# Mus musculus Sis (Sucrase-isomaltase, intestinal)

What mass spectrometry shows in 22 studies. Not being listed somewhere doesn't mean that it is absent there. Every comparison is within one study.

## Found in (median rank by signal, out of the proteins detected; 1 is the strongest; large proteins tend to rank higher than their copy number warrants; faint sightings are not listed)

* feces (microbial community with Mus musculus) [#8 of 500 (4 studies, 4 to 35)]
* intestine [#44 of 4500 (3 studies, 7 to 420)]
* small intestine epithelium [#48 of 4900 (1 study)]
* feces [#10 of 140 (1 study)]
* feces (Mus musculus with microbial community) [#17 of 170 (1 study)]
* jejunum [#160 of 5500 (2 studies, 4 to 310)]
* ileum [#96 of 1600 (3 studies, 52 to 350)]
* small intestine [#370 of 2900 (2 studies, 28 to 720)]
* intestinal juice [#130 of 360 (1 study)]
* ileum (Mus musculus with Schistosoma mansoni) [#500 of 1100 (1 study)]
* intestinal epithelial cells [#2100 of 7300 (1 study)]
* distal colon [#2800 of 6000 (1 study)]
* large intestine [#4900 of 7300 (1 study)]

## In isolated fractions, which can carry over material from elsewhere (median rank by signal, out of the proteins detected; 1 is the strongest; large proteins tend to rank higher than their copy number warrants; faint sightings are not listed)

* intestinal organoids, mitochondria [#3 of 2700 (1 study)]
* intestine, integral membranes [#4 of 1900 (1 study)]
* small intestine, extracellular vesicles [#10 of 900 (1 study)]

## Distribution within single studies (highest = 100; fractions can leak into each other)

* small intestine 100, large intestine 17

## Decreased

* 2'-fucosyllactose supplementation vs none, both on a high-fat diet — faeces of mice — 3.2x (n=9)

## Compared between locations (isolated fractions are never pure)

* kidney vs brain — Mus musculus — 3.2x higher (n=2)